**Uncharacterized protein YjgR (yjgR), Escherichia coli**

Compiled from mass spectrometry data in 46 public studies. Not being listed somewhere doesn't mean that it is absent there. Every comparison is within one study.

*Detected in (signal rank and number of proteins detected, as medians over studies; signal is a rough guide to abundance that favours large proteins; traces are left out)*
- biofilm; #620 of 2100 (2 studies, 550 to 690)
- cultured cells; #800 of 2000 (37 studies, middle half 610 to 1000)
- cultured cells (Escherichia coli with Eggerthella lenta); #830 of 1300 (1 study)
- cultured cells (Escherichia coli with Piromyces finnis); #960 of 1600 (1 study)
- cultured cells (Escherichia coli with Escherichia phage hildybeyeler); #1300 of 2400 (1 study)
- cultured cells (Escherichia coli with Escherichia virus T7); #1700 of 2700 (1 study)

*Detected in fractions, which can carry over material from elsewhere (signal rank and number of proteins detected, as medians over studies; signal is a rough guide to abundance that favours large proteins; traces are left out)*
- cultured cells, Tris-soluble fraction; #230 of 830 (1 study)
- cultured cells, membrane vesicles, gradient fraction 10; #340 of 1100 (1 study)
- cultured cells, membrane vesicles; #400 of 1500 (1 study)
- cultured cells, membrane vesicles, gradient fraction 8; #490 of 2000 (1 study)
- cultured cells, membrane vesicles, gradient fraction 7; #560 of 2000 (1 study)
- cultured cells, protein aggregates; #640 of 2400 (1 study)

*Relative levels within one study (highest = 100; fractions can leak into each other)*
- fractions of cultured cells: membrane vesicles, gradient fraction 8 100, membrane vesicles 99, membrane vesicles, gradient fraction 7 88, membrane vesicles, gradient fraction 10 86, down to membrane vesicles, gradient fraction 3 57

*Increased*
- nanopillar surface NW-850-5 vs smooth titanium control surface [Escherichia coli K12 cells recovered from titanium discs after 24 h]: 1.6x (n=3)
- Resc4 expression vs natural metC expression [soluble fraction of E. coli delta metC cells grown in minimal medium to stationary phase]: 1.7x (n=3)

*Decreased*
- 90 min outgrowth vs stationary phase (0 min) [Escherichia coli K-12 cells growing in LB]: 2.2x (n=2)
- hfq deletion vs wild type [Escherichia coli K-12 MG1655 cells grown in Gutnick minimal medium and nitrogen-starved for 24 h]: 3.4x (n=3)
- nitroxoline-resistant mutant M1 vs wild type [Escherichia coli ATCC 25922 grown to early stationary phase in Mueller-Hinton broth]: 1.6x (n=4)
- nitroxoline-resistant mutant M7 vs wild type [Escherichia coli ATCC 25922 grown to early stationary phase in Mueller-Hinton broth]: 2.2x (n=4)
- nitroxoline-resistant mutant M10 vs wild type [Escherichia coli ATCC 25922 grown to early stationary phase in Mueller-Hinton broth]: 2.3x (n=4)
- corramycin (0.125x MIC) vs DMSO [Escherichia coli ATCC 25922 cells grown in LB to early stationary phase]: 1.8x (n=4)
- evolved K4Me2 vs K4e parental strain, during mevalonate production [engineered formatotrophic Escherichia coli K4 strains carrying the mevalonate pathway plasmid]: 5.1x (n=4)
- evolved K4Me2 vs K4e parental strain [engineered formatotrophic Escherichia coli K4 strains]: 1.8x (n=3)
- glucose plus casamino acids vs glucose only, wild type [Escherichia coli BW25113 cells grown in M9 minimal medium]: 1.7x (n=3)
- glucose plus casamino acids vs glucose only, strain LY177 [Escherichia coli cells grown in M9 minimal medium]: 1.6x (n=3)